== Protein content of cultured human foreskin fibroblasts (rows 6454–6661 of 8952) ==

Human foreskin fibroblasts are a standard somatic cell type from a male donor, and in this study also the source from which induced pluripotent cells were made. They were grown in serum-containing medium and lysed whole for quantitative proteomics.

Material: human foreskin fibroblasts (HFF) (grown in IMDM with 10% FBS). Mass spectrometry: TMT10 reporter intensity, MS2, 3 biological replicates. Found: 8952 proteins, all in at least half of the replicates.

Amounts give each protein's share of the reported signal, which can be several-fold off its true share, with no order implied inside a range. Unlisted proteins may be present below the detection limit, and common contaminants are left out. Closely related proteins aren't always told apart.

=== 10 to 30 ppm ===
Gene	Accession
ABHD6	Q9BV23
ABL2	P42684
ABLIM3	O94929
ACTBL2	Q562R1
ADCY3	O60266
AMOTL1	Q8IY63
ANK1	P16157
AP5M1	Q9H0R1
ASDURF	L0R819
ATN1	P54259
ATP11A	P98196
ATXN1L	P0C7T5
B4GAT1	O43505
BANP	Q8N9N5
BBS9	Q3SYG4
BMPR1A	P36894
BRPF1	P55201
CA14	Q9ULX7
CA8	P35219
CAMKK1	Q8N5S9
CASP8AP2	Q9UKL3
CCDC71	Q8IV32
CDK2AP1	O14519
CEND1	Q8N111
CHRM2	P08172
CKS2	P33552
COBL	O75128
COL4A6	Q14031
COL9A2	Q14055
COMP	P49747
COX18	Q8N8Q8
CPAMD8	Q8IZJ3
CPTP	Q5TA50
CREB3L2	Q70SY1
CSPP1	Q1MSJ5
CTDSPL	O15194
CUTC	Q9NTM9
CYP2U1	Q7Z449
DDX25	Q9UHL0
DENND5A	Q6IQ26
DESI2	Q9BSY9
DMAC1	Q96GE9
DOCK4	Q8N1I0
DOLK	Q9UPQ8
DPY19L3	Q6ZPD9
DYNLT3	P51808
EAPP	Q56P03
EBAG9	O00559
EEIG2	Q5T8I3
ELF1	P32519
ELF2	Q15723
ENOSF1	Q7L5Y1
ENPP4	Q9Y6X5
FAM168A	Q92567
FANCG	O15287
FBXO11	Q86XK2
FBXO4	Q9UKT5
FBXO9	Q9UK97
FKRP	Q9H9S5
FOXP4	Q8IVH2
FSAF1	Q8NDD1
FZD2	Q14332
G2E3	Q7L622
GALNT10	Q86SR1
GEMIN6	Q8WXD5
GGA3	Q9NZ52
GGACT	Q9BVM4
GGT1/GGT3P/GGT2P	P19440
GINS2	Q9Y248
GNAZ	P19086
GPAM	Q9HCL2
GPAT4	Q86UL3
GPATCH11	Q8N954
GPN2	Q9H9Y4
H7C417	H7C417
HDHD3	Q9BSH5
HELQ	Q8TDG4
HVCN1	Q96D96
ICE1	Q9Y2F5
IGDCC4	Q8TDY8
IGSF3	O75054
IQSEC2	Q5JU85
ISL1/ISL2	P61371
JAGN1	Q8N5M9
KAT14	Q9H8E8
KCTD3	Q9Y597
KIF3C	O14782
KMT2C	Q8NEZ4
MAGI3	Q5TCQ9
MARF1	Q9Y4F3
MAST2	Q6P0Q8
MBOAT2	Q6ZWT7
MCFD2	Q8NI22
MED30	Q96HR3
METTL15	A6NJ78
METTL8	Q9H825
MFSD12	Q6NUT3
MGAT4B	Q9UQ53
MIGA1	Q8NAN2
MKKS	Q9HB66
MKRN1	Q9UHC7
MMS22L	Q6ZRQ5
MOCS3	O95396
MRPL35	Q9NZE8
MRPS11	P82912
MT-ATP6	P00846
MTERF4	Q7Z6M4
MTG2	Q9H4K7
MUL1	Q969V5
MYCN	P04198
NABP2	Q9BQ15
NCAPH2	Q6IBW4
NCOA3	Q9Y6Q9
NDFIP1	Q9BT67
NDST1	P52848
NDUFA3	O95167
NFIX	Q14938
NHLRC3	Q5JS37
NOL3	O60936
NOVA1	P51513
OAF	Q86UD1
OSTM1	Q86WC4
PANK2	Q9BZ23
PCYT1B	Q9Y5K3
PFKFB2	O60825
PGK2	P07205
PHAF1	Q9BSU1
PHF1	O43189
PHKA2	P46019
PISD	Q9UG56
PNMA1	Q8ND90
POLG2	Q9UHN1
POLR2M	P0CAP2
POLR3G	O15318
POP5	Q969H6
PPIC	P45877
PPM1E	Q8WY54
PPP1R3D	O95685
PPP2R2D	Q66LE6
PRR11	Q96HE9
PTPRM	P28827
PTTG1/PTTG2	O95997
PYGM	P11217
RAB2B	Q8WUD1
RAP1GAP2	Q684P5
RBM41	Q96IZ5
RBMS2	Q15434
RFX7	Q2KHR2
RIPOR2	Q9Y4F9
RNF10	Q8N5U6
RNF185	Q96GF1
RPP14	O95059
SAV1	Q9H4B6
SCAI	Q8N9R8
SCAP	Q12770
SDHAF4	Q5VUM1
SELENOI	Q9C0D9
SELENOK	Q9Y6D0
SEMA5A	Q13591
SERPINB7	O75635
SIAH1	Q8IUQ4
SLAIN1	Q8ND83
SLC16A10	Q8TF71
SLC25A16	P16260
SLC25A29	Q8N8R3
SLC26A6	Q9BXS9
SMAD1	Q15797
SMYD3	Q9H7B4
SNX11	Q9Y5W9
SNX15	Q9NRS6
SNX7	Q9UNH6
SPOUT1	Q5T280
SSNA1	O43805
STK11IP	Q8N1F8
STXBP6	Q8NFX7
SVBP	Q8N300
SYNE3	Q6ZMZ3
TBC1D1	Q86TI0
TCF7L1	Q9HCS4
TCTN3	Q6NUS6
TDRKH	Q9Y2W6
TGFB2	P61812
TLE5	Q08117
TMEM208	Q9BTX3
TMEM222	Q9H0R3
TMEM41B	Q5BJD5
TMEM59	Q9BXS4
TMEM68	Q96MH6
TMLHE	Q9NVH6
TOMM6	Q96B49
TPGS1	Q6ZTW0
TRAPPC10	P48553
TRIM11	Q96F44
TRMT61B	Q9BVS5
TRPC4	Q9UBN4
TSPAN6	O43657
TUBB4A	P04350
TXNDC15	Q96J42
TXNL4B	Q9NX01
TYSND1	Q2T9J0
USP1	O94782
VAMP5	O95183
WDR24	Q96S15
XYLB	O75191
ZBED1	O96006
ZFYVE26	Q68DK2
ZNF770	Q6IQ21
ZNF787	Q6DD87